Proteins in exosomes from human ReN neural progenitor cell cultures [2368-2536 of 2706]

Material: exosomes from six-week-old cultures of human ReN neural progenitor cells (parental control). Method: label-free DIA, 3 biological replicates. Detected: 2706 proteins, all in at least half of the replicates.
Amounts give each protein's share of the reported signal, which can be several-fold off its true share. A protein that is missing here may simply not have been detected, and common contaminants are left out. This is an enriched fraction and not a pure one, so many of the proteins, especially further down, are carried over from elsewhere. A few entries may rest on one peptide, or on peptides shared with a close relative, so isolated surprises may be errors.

* TMEM245 – Transmembrane protein 245: 5.4 ppm, known location: membrane
* CISD1 – CDGSH iron-sulfur domain-containing protein 1: 5.4 ppm, known location: mitochondrion
* AP1S2 – AP-1 complex subunit sigma-2: 5.3 ppm, known location: Golgi and cytoplasmic vesicle membrane
* SRP9 – Signal recognition particle 9 kDa protein: 5.3 ppm, known location: cytoplasm
* GAS1 – Growth arrest-specific protein 1: 5.3 ppm, found in 2 of 3, known location: cell membrane
* MTHFR – Methylenetetrahydrofolate reductase (NADPH): 5.2 ppm
* KDSR – 3-ketodihydrosphingosine reductase: 5.2 ppm, found in 2 of 3, known location: endoplasmic reticulum
* PDCD6 – Programmed cell death protein 6: 5.2 ppm, known location: endoplasmic reticulum and cytoplasmic vesicle
* CHST14 – Carbohydrate sulfotransferase 14: 5.2 ppm, known location: Golgi
* USP19 – Ubiquitin carboxyl-terminal hydrolase 19: 5.2 ppm, known location: endoplasmic reticulum
* ACAD8 – Isobutyryl-CoA dehydrogenase, mitochondrial: 5.2 ppm, known location: mitochondrion
* ATP5MK – ATP synthase F(0) complex subunit k, mitochondrial: 5.2 ppm, found in 2 of 3, known location: mitochondrion
* CHST12 – Carbohydrate sulfotransferase 12: 5.2 ppm, known location: Golgi
* TMT1A – Thiol S-methyltransferase TMT1A: 5.1 ppm, found in 2 of 3, known location: lipid droplet and endoplasmic reticulum
* NUP107 – Nuclear pore complex protein Nup107: 5.1 ppm, known location: nucleus and nuclear pore complex
* LDAH – Lipid droplet-associated hydrolase: 5.1 ppm, known location: lipid droplet and endoplasmic reticulum
* MSH2 – DNA mismatch repair protein Msh2: 5.1 ppm, known location: nucleus and chromosome
* WDR33 – pre-mRNA 3' end processing protein WDR33: 5.1 ppm, known location: nucleus
* TMED1 – Transmembrane emp24 domain-containing protein 1: 5.1 ppm, known location: cell membrane and endoplasmic reticulum
* SQSTM1 – Sequestosome-1: 5.1 ppm, known location: cytoplasmic vesicle and autophagosome
* PIK3R4 – Phosphoinositide 3-kinase regulatory subunit 4: 5.1 ppm, known location: late endosome and cytoplasmic vesicle
* ECE1 – Endothelin-converting enzyme 1: 5.1 ppm, known location: cell membrane
* DTD1 – D-aminoacyl-tRNA deacylase 1: 5.1 ppm, known location: nucleus and cytoplasm
* DENR – Density-regulated protein: 5.1 ppm, known location: cytoplasm
* SIGMAR1 – Sigma non-opioid intracellular receptor 1: 5.1 ppm, known location: nucleus and cytoplasmic vesicle
* ANXA7 – Annexin A7: 5.1 ppm
* PROS1 – Vitamin K-dependent protein S: 5 ppm, known location: secreted
* FN3K – Fructosamine-3-kinase: 5 ppm
* ZNF638 – Zinc finger protein 638: 5 ppm, known location: nucleus
* COQ8A – Atypical kinase COQ8A, mitochondrial: 5 ppm, known location: mitochondrion
* PTPA – Serine/threonine-protein phosphatase 2A activator: 5 ppm, known location: cytoplasm and nucleus
* UTP20 – Small subunit processome component 20 homolog: 5 ppm, known location: nucleus and nucleolus
* KIF3B – Kinesin-like protein KIF3B: 5 ppm, known location: cytoplasm and cytoskeleton
* NADSYN1 – Glutamine-dependent NAD(+) synthetase: 5 ppm
* NXN – Nucleoredoxin: 5 ppm, known location: cytoplasm and cytosol
* WDR36 – WD repeat-containing protein 36: 5 ppm, known location: nucleus and nucleolus
* CD200 – OX-2 membrane glycoprotein: 5 ppm, known location: cell membrane
* VPS13A – Intermembrane lipid transfer protein VPS13A: 5 ppm, known location: mitochondrion and endoplasmic reticulum
* PRKAG1 – 5'-AMP-activated protein kinase subunit gamma-1: 4.9 ppm
* CLIP1 – CAP-Gly domain-containing linker protein 1: 4.9 ppm, known location: cytoplasm and cytoskeleton
* DENND10P1/DENND10 – Putative DENN domain-containing protein 10 B: 4.9 ppm, known location: late endosome
* RANBP10 – Ran-binding protein 10: 4.9 ppm, found in 2 of 3, known location: cytoplasm and cytosol
* CHM – Rab proteins geranylgeranyltransferase component A 1: 4.9 ppm, found in 2 of 3, known location: cytoplasm and cytosol
* SLC4A1AP – Kanadaptin: 4.9 ppm, known location: nucleus and cytoplasm
* GHITM – Growth hormone-inducible transmembrane protein: 4.9 ppm, known location: mitochondrion
* NF1 – Neurofibromin: 4.9 ppm, known location: nucleus and nucleolus
* TGFB1 – Transforming growth factor beta-1 proprotein: 4.9 ppm, known location: secreted and extracellular space
* MLF2 – Myeloid leukemia factor 2: 4.9 ppm, known location: cytoplasm and nucleus
* DCPS – m7GpppX diphosphatase: 4.9 ppm, known location: cytoplasm and nucleus
* RABEPK – Rab9 effector protein with kelch motifs: 4.9 ppm, known location: cytoplasm and endosome membrane
* HDAC3 – Histone deacetylase 3: 4.9 ppm, known location: nucleus and chromosome
* RCN3 – Reticulocalbin-3: 4.9 ppm, found in 2 of 3, known location: endoplasmic reticulum
* S100B – Protein S100-B: 4.8 ppm, known location: cytoplasm and nucleus
* ERBIN – Erbin: 4.8 ppm, known location: cell junction and hemidesmosome
* LARS2 – Leucine--tRNA ligase, mitochondrial: 4.8 ppm, known location: mitochondrion
* ACBD3 – Golgi resident protein GCP60: 4.8 ppm, known location: Golgi and mitochondrion
* COL26A1 – Collagen alpha-1(XXVI) chain: 4.8 ppm, known location: secreted and extracellular space
* ITGA5 – Integrin alpha-5: 4.8 ppm, known location: cell membrane and cell junction
* SLC38A1 – Sodium-coupled neutral amino acid symporter 1: 4.8 ppm, known location: cell membrane
* ABCB6 – ATP-binding cassette sub-family B member 6: 4.8 ppm, found in 2 of 3, known location: cell membrane and mitochondrion
* FAM114A2 – Protein FAM114A2: 4.8 ppm
* SLC25A24 – Mitochondrial adenyl nucleotide antiporter SLC25A24: 4.7 ppm, known location: mitochondrion
* SIL1 – Nucleotide exchange factor SIL1: 4.7 ppm, known location: endoplasmic reticulum
* CDK5 – Cyclin-dependent kinase 5: 4.7 ppm, known location: cytoplasm and nucleus
* THOC5 – THO complex subunit 5: 4.6 ppm, known location: nucleus and cytoplasm
* PSMG2 – Proteasome assembly chaperone 2: 4.6 ppm, known location: nucleus
* VPS33A – Vacuolar protein sorting-associated protein 33A: 4.6 ppm, known location: cytoplasmic vesicle and late endosome membrane
* TMED3 – Transmembrane emp24 domain-containing protein 3: 4.6 ppm, known location: endoplasmic reticulum and Golgi
* SDHA – Succinate dehydrogenase [ubiquinone] flavoprotein subunit, mitochondrial: 4.6 ppm, known location: mitochondrion
* CORO7 – Coronin-7: 4.6 ppm, known location: Golgi and cytoplasmic vesicle
* FDX1 – Adrenodoxin, mitochondrial: 4.6 ppm, known location: mitochondrion
* GPC2 – Glypican-2: 4.5 ppm, known location: cell membrane and secreted
* SLC12A2 – Solute carrier family 12 member 2: 4.5 ppm, known location: basolateral cell membrane
* PREPL – Prolyl endopeptidase-like: 4.5 ppm, known location: cytoplasm and cytosol
* ATP5PO – ATP synthase peripheral stalk subunit OSCP, mitochondrial: 4.5 ppm, known location: mitochondrion
* MAGT1 – Dolichyl-diphosphooligosaccharide--protein glycosyltransferase subunit MAGT1: 4.5 ppm, found in 2 of 3, known location: cell membrane and endoplasmic reticulum
* CSNK1A1 – Casein kinase I isoform alpha: 4.5 ppm, known location: cytoplasm and cytoskeleton
* CA8 – Carbonic anhydrase-related protein: 4.4 ppm
* PDXP – Chronophin: 4.4 ppm, known location: cytoplasm and cytosol
* SNTB1 – Beta-1-syntrophin: 4.4 ppm, known location: cell membrane and sarcolemma
* WASH3P/WASH2P – Putative WAS protein family homolog 3: 4.4 ppm, known location: early endosome and early endosome membrane
* S100A9 – Protein S100-A9: 4.4 ppm, found in 2 of 3, known location: secreted and cytoplasm
* GDE1 – Glycerophosphodiester phosphodiesterase 1: 4.4 ppm, known location: cell membrane and cytoplasmic vesicle membrane
* FMNL2 – Formin-like protein 2: 4.3 ppm, known location: cytoplasm
* RTCA – RNA 3'-terminal phosphate cyclase: 4.3 ppm, known location: nucleus and nucleoplasm
* TAOK1 – Serine/threonine-protein kinase TAO1: 4.3 ppm, known location: cytoplasm
* SEPTIN5 – Septin-5: 4.3 ppm, found in 2 of 3, known location: cytoplasm and cytoskeleton
* PDS5B – Sister chromatid cohesion protein PDS5 homolog B: 4.3 ppm, known location: nucleus
* BOP1 – Ribosome biogenesis protein BOP1: 4.3 ppm, known location: nucleus and nucleolus
* SLC29A2 – Equilibrative nucleoside transporter 2: 4.3 ppm, known location: apical cell membrane and basolateral cell membrane
* TBC1D9B – TBC1 domain family member 9B: 4.3 ppm, known location: membrane
* PAFAH1B2 – Platelet-activating factor acetylhydrolase IB subunit alpha2: 4.3 ppm, known location: cytoplasm
* CENPV – Centromere protein V: 4.3 ppm, found in 2 of 3, known location: chromosome and centromere
* MICAL3 – [F-actin]-monooxygenase MICAL3: 4.3 ppm, known location: cytoplasm and cell cortex
* GFM1 – Elongation factor G, mitochondrial: 4.3 ppm, found in 2 of 3, known location: mitochondrion
* COPE – Coatomer subunit epsilon: 4.2 ppm, known location: cytoplasm and Golgi
* NAXD – ATP-dependent (S)-NAD(P)H-hydrate dehydratase: 4.2 ppm, found in 2 of 3, known location: mitochondrion
* SAP18 – Histone deacetylase complex subunit SAP18: 4.2 ppm, known location: nucleus and cytoplasm
* NELFB – Negative elongation factor B: 4.2 ppm, known location: nucleus
* BOLA2 – BolA-like protein 2: 4.2 ppm, known location: cytoplasm and nucleus
* RAB12 – Ras-related protein Rab-12: 4.2 ppm, known location: recycling endosome membrane and lysosome
* DECR2 – Peroxisomal 2,4-dienoyl-CoA reductase [(3E)-enoyl-CoA-producing]: 4.2 ppm, known location: peroxisome
* VLDLR – Very low-density lipoprotein receptor: 4.1 ppm, found in 2 of 3, known location: cell membrane and membrane
* ATRX – Transcriptional regulator ATRX: 4.1 ppm, known location: nucleus and chromosome
* NHLRC2 – NHL repeat-containing protein 2: 4.1 ppm, known location: cytoplasm and cytosol
* RANBP2 – E3 SUMO-protein ligase RanBP2: 4.1 ppm, known location: nucleus and nuclear pore complex
* SLC22A10 – Solute carrier family 22 member 10: 4.1 ppm, found in 2 of 3, known location: membrane
* HCFC1 – Host cell factor 1: 4.1 ppm, known location: cytoplasm and nucleus
* PITPNA – Phosphatidylinositol transfer protein alpha isoform: 4.1 ppm, known location: cytoplasm and nucleus
* BAIAP2 – BAR/IMD domain-containing adapter protein 2: 4.1 ppm, found in 2 of 3, known location: cytoplasm and membrane
* HDAC6 – Protein deacetylase HDAC6: 4.1 ppm, known location: cytoplasm and cytoskeleton
* HOOK3 – Protein Hook homolog 3: 4 ppm, known location: cytoplasm and cytoskeleton
* SMG8 – Nonsense-mediated mRNA decay factor SMG8: 3.9 ppm
* ADGRE5 – Adhesion G protein-coupled receptor E5: 3.9 ppm, known location: cell membrane and secreted
* SESN2 – Sestrin-2: 3.9 ppm, known location: cytoplasm
* NUMA1 – Nuclear mitotic apparatus protein 1: 3.9 ppm, known location: nucleus and nucleoplasm
* CDC42BPB – Serine/threonine-protein kinase MRCK beta: 3.9 ppm, known location: cytoplasm and cell membrane
* DHX29 – ATP-dependent RNA helicase DHX29: 3.9 ppm, known location: cytoplasm
* Y-FGCZCont00356 – Q3ZBD7 SWISS-PROT:Q3ZBD7 (Bos taurus) Glucose-6-phosphate isomerase: 3.9 ppm
* SPOCK2 – Testican-2: 3.9 ppm, known location: secreted and extracellular space
* CYC1 – Cytochrome c1, heme protein, mitochondrial: 3.9 ppm, known location: mitochondrion
* FAM120A – Constitutive coactivator of PPAR-gamma-like protein 1: 3.9 ppm, found in 2 of 3, known location: cytoplasm and cell membrane
* CTBP1 – C-terminal-binding protein 1: 3.9 ppm, found in 2 of 3, known location: cytoplasm and nucleus
* AP3M1 – AP-3 complex subunit mu-1: 3.9 ppm, known location: Golgi and cytoplasmic vesicle membrane
* DDB2 – DNA damage-binding protein 2: 3.8 ppm, known location: nucleus and chromosome
* NIFK – MKI67 FHA domain-interacting nucleolar phosphoprotein: 3.8 ppm, known location: nucleus and nucleolus
* HS6ST2 – Heparan-sulfate 6-O-sulfotransferase 2: 3.8 ppm, known location: membrane
* ELOC – Elongin-C: 3.8 ppm, known location: nucleus
* NPEPL1 – Probable aminopeptidase NPEPL1: 3.8 ppm
* PALLD – Palladin: 3.8 ppm, known location: cytoplasm and cytoskeleton
* NINJ1 – Ninjurin-1: 3.8 ppm, known location: cell membrane and synaptic cell membrane
* CENPA – Histone H3-like centromeric protein A: 3.8 ppm, found in 2 of 3, known location: nucleus and chromosome
* PDIA5 – Protein disulfide-isomerase A5: 3.8 ppm, known location: endoplasmic reticulum
* ANKH – Mineralization regulator ANKH: 3.8 ppm, known location: cell membrane
* SEC11C – Signal peptidase complex catalytic subunit SEC11C: 3.8 ppm, found in 2 of 3, known location: endoplasmic reticulum
* NOTCH2 – Neurogenic locus notch homolog protein 2: 3.8 ppm, known location: cell membrane and nucleus
* PRKRA – Interferon-inducible double-stranded RNA-dependent protein kinase activator A: 3.7 ppm, known location: cytoplasm and perinuclear region
* TPBG – Trophoblast glycoprotein: 3.7 ppm, known location: cell membrane
* PYCR1 – Pyrroline-5-carboxylate reductase 1, mitochondrial: 3.7 ppm, found in 2 of 3, known location: mitochondrion
* PLD2 – Phospholipase D2: 3.7 ppm, found in 2 of 3, known location: cell membrane
* KRT20 – Keratin, type I cytoskeletal 20: 3.7 ppm, known location: cytoplasm
* ATAT1 – Alpha-tubulin N-acetyltransferase 1: 3.7 ppm, known location: cytoplasm and membrane
* MT-CYB – Cytochrome b: 3.7 ppm, found in 2 of 3, known location: mitochondrion
* ELMO2 – Engulfment and cell motility protein 2: 3.7 ppm, known location: cytoplasm and cytosol
* DNAJC13 – DnaJ homolog subfamily C member 13: 3.7 ppm, known location: early endosome and early endosome membrane
* LIG1 – DNA ligase 1: 3.7 ppm, known location: nucleus
* TKFC – Triokinase/FMN cyclase: 3.6 ppm
* DHX16 – Pre-mRNA-splicing factor ATP-dependent RNA helicase DHX16: 3.6 ppm, known location: nucleus and nucleoplasm
* ARPC5L – Actin-related protein 2/3 complex subunit 5-like protein: 3.6 ppm, known location: cytoplasm and cytoskeleton
* AP1S1 – AP-1 complex subunit sigma-1A: 3.6 ppm, known location: Golgi and cytoplasmic vesicle membrane
* DAZAP1 – DAZ-associated protein 1: 3.6 ppm, known location: cytoplasm and nucleus
* TOLLIP – Toll-interacting protein: 3.6 ppm, known location: cytoplasm and endosome
* EXOC8 – Exocyst complex component 8: 3.5 ppm, known location: cytoplasm and perinuclear region
* EDC4 – Enhancer of mRNA-decapping protein 4: 3.5 ppm, found in 2 of 3, known location: cytoplasm and p-body
* DAGLB – Diacylglycerol lipase-beta: 3.5 ppm, known location: cell membrane
* GLA – Alpha-galactosidase A: 3.5 ppm, found in 2 of 3, known location: lysosome
* MAP1LC3B2/MAP1LC3B – Microtubule-associated protein 1 light chain 3 beta 2: 3.4 ppm, known location: cytoplasmic vesicle and autophagosome membrane
* YIPF5 – Protein YIPF5: 3.4 ppm, known location: endoplasmic reticulum and Golgi
* UBE2V1 – Ubiquitin-conjugating enzyme E2 variant 1: 3.4 ppm, known location: nucleus
* ILKAP – Integrin-linked kinase-associated serine/threonine phosphatase 2C: 3.4 ppm, known location: cytoplasm
* NIPSNAP3A – Protein NipSnap homolog 3A: 3.4 ppm, found in 2 of 3, known location: cytoplasm and cytosol
* TLN2 – Talin-2: 3.4 ppm, known location: cytoplasm and cell junction
* ADAM15 – Disintegrin and metalloproteinase domain-containing protein 15: 3.4 ppm, known location: endomembrane system and cell junction
* AKAP12 – A-kinase anchor protein 12: 3.4 ppm, known location: cytoplasm and cell cortex
* IGFBP2 – Insulin-like growth factor-binding protein 2: 3.4 ppm, found in 2 of 3, known location: secreted
* NECTIN2 – Nectin-2: 3.4 ppm, known location: cell membrane
* IGF1R – Insulin-like growth factor 1 receptor: 3.4 ppm, known location: cell membrane
* ARSB – Arylsulfatase B: 3.3 ppm, known location: lysosome and cell surface
* FUBP3 – Far upstream element-binding protein 3: 3.3 ppm, found in 2 of 3, known location: nucleus